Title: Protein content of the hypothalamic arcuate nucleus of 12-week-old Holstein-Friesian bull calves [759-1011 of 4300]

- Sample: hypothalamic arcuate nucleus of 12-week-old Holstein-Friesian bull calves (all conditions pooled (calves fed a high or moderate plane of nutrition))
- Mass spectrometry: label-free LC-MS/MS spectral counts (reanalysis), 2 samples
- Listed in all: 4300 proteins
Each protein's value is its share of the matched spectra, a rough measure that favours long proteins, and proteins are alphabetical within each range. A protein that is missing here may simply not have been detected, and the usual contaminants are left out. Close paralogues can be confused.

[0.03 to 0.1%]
ACACA (Acetyl-CoA carboxylase 1); ACSL6 (Long-chain-fatty-acid--CoA ligase); AMPD2 (AMP deaminase); ANKFY1 (Rabankyrin-5); ANXA11 (Annexin A11); AP1B1 (AP complex subunit beta); ASRGL1 (Isoaspartyl peptidase/L-asparaginase); ATP6V0D1 (V-type proton ATPase subunit d 1); BCAN (Brevican core protein); BCAP31 (B-cell receptor-associated protein).
CAMKV (CaM kinase-like vesicle-associated protein); CAPZB (F-actin-capping protein subunit beta); CARS1 (Cysteine--tRNA ligase, cytoplasmic); CAVIN1 (Caveolae associated protein 1); CNOT1 (CCR4-NOT transcription complex subunit 1); COPS2 (COP9 signalosome complex subunit 2); COX6A1 (Cytochrome c oxidase subunit 6A1, mitochondrial); CUL5 (Cullin-5); DHX15 (ATP-dependent RNA helicase DHX15); DNAJC6 (Auxilin).
ECHS1 (Enoyl-CoA hydratase, mitochondrial); EIF4A3 (Eukaryotic initiation factor 4A-III); EIF4G3 (Eukaryotic translation initiation factor 4 gamma 3); EIF5 (Eukaryotic translation initiation factor 5); EPB41 (Protein 4.1); EPHX2 (Epoxide hydrolase 2); ETFDH (Electron transfer flavoprotein-ubiquinone oxidoreductase, mitochondrial); FABP5 (Fatty acid-binding protein 5); FARSB (Phenylalanine--tRNA ligase beta subunit); FGG (Fibrinogen gamma-B chain).
FSD1 (Fibronectin type III and SPRY domain-containing protein 1); GBE1 (1,4-alpha-glucan-branching enzyme); GFPT1 (Glutamine--fructose-6-phosphate aminotransferase [isomerizing] 1); HNRNPC (Heteroous nuclear ribonucleoprotein C); IVD (Isovaleryl-CoA dehydrogenase, mitochondrial); KIF2A (Kinesin-like protein KIF2A); M-RIP (Myosin phosphatase Rho-interacting protein); MFN2 (Mitofusin 2); NAXD (ATP-dependent (S)-NAD(P)H-hydrate dehydratase); NCALD (Neurocalcin-delta).
NDUFA10 (NADH dehydrogenase [ubiquinone] 1 alpha subcomplex subunit 10, mitochondrial); NRXN1 (Neurexin-1); OGA (Protein O-GlcNAcase); PALM (Paralemmin-1); PDE2A (cGMP-dependent 3',5'-cyclic phosphodiesterase); PFAS (Phosphoribosylformylglycinamidine synthase); PITRM1 (Pitrilysin metalloproteinase 1); PPA2 (inorganic diphosphatase); PPME1 (Protein phosphatase methylesterase 1); PUF60 (Poly(U)-binding-splicing factor PUF60).
RABEP1 (Rab GTPase-binding effector protein 1); RBBP4 (Histone-binding protein RBBP4); RIDA (2-iminobutanoate/2-iminopropanoate deaminase); RUVBL1 (RuvB-like helicase); SCFD1 (Sec1 family domain-containing protein 1); SDHB (Succinate dehydrogenase [ubiquinone] iron-sulfur subunit, mitochondrial); SLC3A2 (SLC3A2 protein); SNCG (Gamma-synuclein); SPAG9 (C-Jun-amino-terminal kinase-interacting protein 4); SRI (Sorcin).
TNKS1BP1 (Tankyrase 1 binding protein 1); TUBB5 (Tubulin beta-5 chain); VAPB (Vesicle-associated membrane protein-associated protein B); YLPM1 (YLP motif-containing protein 1).

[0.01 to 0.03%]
AAK1 (AP2-associated protein kinase 1); ACADS (Short-chain specific acyl-CoA dehydrogenase, mitochondrial); ACOT9 (Acyl-coenzyme A thioesterase 9, mitochondrial); ADAR (Double-stranded RNA-specific adenosine deaminase); ADH5 (Alcohol dehydrogenase class-3); AIFM1 (Apoptosis-inducing factor 1, mitochondrial); AK3 (GTP:AMP phosphotransferase AK3, mitochondrial); ANXA7 (Annexin A7).
AOC3 (Amine oxidase [copper-containing] 3); APEH (Acylamino-acid-releasing enzyme); APMAP (Adipocyte plasma membrane-associated protein); APPL1 (DCC-interacting protein 13-alpha); APPL2 (DCC-interacting protein 13-beta); ARHGAP1 (Rho GTPase activating protein 1); ARHGDIB (Rho GDP-dissociation inhibitor 2); ATL1 (Atlastin-1).
ATP2B2 (Calcium-transporting ATPase); ATP5PB (ATP synthase peripheral stalk subunit b, mitochondrial); ATP5PO (ATP synthase peripheral stalk subunit OSCP, mitochondrial); BAG3 (BAG family molecular chaperone regulator 3); BCKDHA (2-oxoisovalerate dehydrogenase subunit alpha, mitochondrial); CA2 (Carbonic anhydrase 2); CACYBP (Calcyclin-binding protein); CAP2 (Adenylyl cyclase-associated protein).
CAPNS1 (Calpain small subunit 1); CAPRIN1 (Caprin-1); CAPZA1 (F-actin-capping protein subunit alpha-1); CAPZA2 (F-actin-capping protein subunit alpha-2); CBX5 (Chromobox 5); CC2D1A (Coiled-coil and C2 domain-containing protein 1A); CCDC6 (Coiled-coil domain containing 6); CDC37 (Hsp90 co-chaperone Cdc37).
CDC5L (Cell division cycle 5-like protein); CDH13 (Cadherin-13); CFB (Complement factor B); CFL2 (Cofilin-2); CHL1 (Neural cell adhesion molecule L1-like protein); CLASP1 (CLIP-associating protein 1); CLINT1 (Clathrin interactor 1); CNN1 (Calponin-1).
CNN3 (Calponin-3); CNTNAP1 (Contactin associated protein 1); CNTNAP2 (Contactin associated protein 2); CORO1C (Coronin); CRYL1 (Lambda-crystallin homolog); CSNK2A1 (Casein kinase II subunit alpha); CSRP1 (Cysteine and glycine-rich protein 1); CTTN (Src substrate cortactin).
DDX6 (Probable ATP-dependent RNA helicase DDX6); DNAJA2 (DnaJ homolog subfamily A member 2); DNPEP (Aspartyl aminopeptidase); DTNA (Dystrobrevin alpha); DYNC1LI2 (Dynein light intermediate chain); EHD4 (EH domain containing 4); EIF2A (Eukaryotic translation initiation factor 2A); EIF3A (Eukaryotic translation initiation factor 3 subunit A).
EIF3E (Eukaryotic translation initiation factor 3 subunit E); EIF4G1 (Eukaryotic translation initiation factor 4 gamma 1); EIF5A (Eukaryotic translation initiation factor 5A-1); ENAH (Protein enabled homolog); ERC1 (ELKS/RAB6-interacting/CAST family member 1); ERP44 (Endoplasmic reticulum resident protein 44); FAM169A (Family with sequence similarity 169 member A); FARSA (Phenylalanine--tRNA ligase alpha subunit).
FLOT1 (Flotillin-1); FTH1 (Ferritin heavy chain); GAPVD1 (GTPase-activating protein and VPS9 domain-containing protein 1); GBA1 (Lysosomal acid glucosylceramidase); GIT1 (GIT ArfGAP 1); GLUL (Glutamine synthetase); GNA11 (Guanine nucleotide-binding protein subunit alpha-11); GNA13 (G protein subunit alpha 13).
GOLGA2 (Golgin A2); GRIPAP1 (GRIP1 associated protein 1); H1-3 (Histone H1.3); H3-5 (Histone H3.3C); HADH (Hydroxyacyl-coenzyme A dehydrogenase, mitochondrial); HARS1 (Histidine--tRNA ligase, cytoplasmic); HEBP1 (Heme-binding protein 1); HMOX2 (heme oxygenase (biliverdin-producing)).
HP1BP3 (Heterochromatin protein 1-binding protein 3); HSD17B10 (3-hydroxyacyl-CoA dehydrogenase type-2); HSD17B4 (Peroxisomal multifunctional enzyme type 2); ILF2 (Interleukin enhancer-binding factor 2); IQGAP2 (IQ motif containing GTPase activating protein 2); KARS1 (Lysine--tRNA ligase); KIF1A (plus-end-directed kinesin ATPase); LANCL1 (Glutathione S-transferase LANCL1).
LGALS1 (Galectin-1); LMCD1 (LIM and cysteine-rich domains protein 1); LPP (LIM domain containing preferred translocation partner in lipoma); LRBA (Lipopolysaccharide-responsive and beige-like anchor protein); LZTFL1 (Leucine zipper transcription factor-like protein 1); MAP1S (Microtubule-associated protein 1S); MAPRE2 (Microtubule-associated protein RP/EB family member 2); MARS1 (Methionine--tRNA ligase, cytoplasmic).
MINK1 (non-specific serine/threonine protein kinase); MOG (Myelin-oligodendrocyte glycoprotein); MTDH (Metadherin); MTM1 (Myotubularin); MYEF2 (Myelin expression factor 2); NCEH1 (Neutral cholesterol ester hydrolase 1); NDUFB8 (NADH dehydrogenase [ubiquinone] 1 beta subcomplex subunit 8, mitochondrial); NFS1 (Cysteine desulfurase).
NIPSNAP1 (Nipsnap homolog 1); NONO (Non-POU domain-containing octamer-binding protein); NRP2 (Neuropilin); NSFL1C (NSFL1 cofactor p47); OLA1 (Obg-like ATPase 1); OSBP (Oxysterol-binding protein); OXCT1 (Succinyl-CoA:3-ketoacid-coenzyme A transferase); P4HA1 (Prolyl 4-hydroxylase subunit alpha-1).
PABPC1 (Polyadenylate-binding protein 1); PAICS (Phosphoribosylaminoimidazole carboxylase); PCSK1 (Neuroendocrine convertase 1); PDHX (Pyruvate dehydrogenase protein X component); PGM3 (Phosphoacetylglucosamine mutase); PGM5 (PGM5 protein); PI4KA (Phosphatidylinositol 4-kinase alpha); PIP4K2A (Phosphatidylinositol 5-phosphate 4-kinase type-2 alpha).
PITPNM1 (Phosphatidylinositol transfer protein membrane associated 1); PLCG1 (1-phosphatidylinositol 4,5-bisphosphate phosphodiesterase gamma-1); PLG (Plasminogen); PLXNC1 (Plexin-C1); POSTN (Periostin); PPP2R5D (PPP2R5D protein); PRKACA (cAMP-dependent protein kinase catalytic subunit alpha); PRKAR2A (cAMP-dependent protein kinase type II-alpha regulatory subunit).
PRKCSH (Glucosidase 2 subunit beta); PRODH (Proline dehydrogenase 1, mitochondrial); PRPS1 (Ribose-phosphate pyrophosphokinase 1); PRPSAP1 (Phosphoribosyl pyrophosphate synthase-associated protein 1); PSAT1 (Phosphoserine aminotransferase); PSMA4 (Proteasome subunit alpha type-4); PSMA5 (Proteasome subunit alpha type-5); PSMB1 (Proteasome subunit beta type-1).
PSMC4 (26S proteasome regulatory subunit 6B); PSMD12 (26S proteasome non-ATPase regulatory subunit 12); PSMD6 (26S proteasome non-ATPase regulatory subunit 6); PTPRN2 (Protein tyrosine phosphatase receptor type N2); RAB3A (Ras-related protein Rab-3A); RAN (GTP-binding nuclear protein Ran); RBM4 (RNA-binding protein 4); RELCH (RAB11-binding protein RELCH).
RPL17 (Large ribosomal subunit protein uL22); RPL3 (Large ribosomal subunit protein uL3); RPLP0 (Large ribosomal subunit protein uL10); RPN2 (Dolichyl-diphosphooligosaccharide--protein glycosyltransferase subunit 2); RSU1 (Ras suppressor protein 1); S100A10 (Protein S100-A10); SAE1 (SUMO-activating enzyme subunit 1); SEC23IP (SEC23-interacting protein).
SEC24C (SEC24 homolog C, COPII coat complex component); SEPTIN5 (Septin-5); SERPINB1 (Leukocyte elastase inhibitor); SF3A1 (Splicing factor 3A subunit 1); SFXN1 (Sideroflexin-1); SGTA (Small glutamine-rich tetratricopeptide repeat-containing protein alpha); SH3GL3 (SH3 domain containing GRB2 like 3, endophilin A3); SKIC2 (SKI2 subunit of superkiller complex).
SNX3 (Sorting nexin-3); SRP72 (Signal recognition particle subunit SRP72); SSB (Lupus La protein homolog); STMN1 (Stathmin); STRAP (Serine-threonine kinase receptor-associated protein); STRN3 (Striatin-3); STXBP3 (Syntaxin-binding protein 3); SYNCRIP (Synaptotagmin binding cytoplasmic RNA interacting protein).
TBCA (Tubulin-specific chaperone A); THOP1 (Thimet oligopeptidase); THRAP3 (Thyroid hormone receptor associated protein 3); TKFC (Triokinase/FMN cyclase); TMED10 (Transmembrane emp24 domain-containing protein 10); TOM1L2 (Target of myb1 like 2 membrane trafficking protein); TOP1 (DNA topoisomerase I); TPPP3 (Tubulin polymerization-promoting protein family member 3).
TST (Thiosulfate sulfurtransferase); UBA2 (SUMO-activating enzyme subunit 2); UBE2N (Ubiquitin-conjugating enzyme E2 N); UBE2O ((E3-independent) E2 ubiquitin-conjugating enzyme); UBE2V2 (Ubiquitin-conjugating enzyme E2 variant 2); UFL1 (E3 UFM1-protein ligase 1); VARS1 (Valine--tRNA ligase); VCAN (Versican core protein).
VPS26A (Vacuolar protein sorting-associated protein 26A); VPS4B (Vacuolar protein sorting-associated protein 4B); VSNL1 (Visinin-like protein 1); WASHC2A (WASH complex subunit 2A); WDR47 (WD repeat domain 47).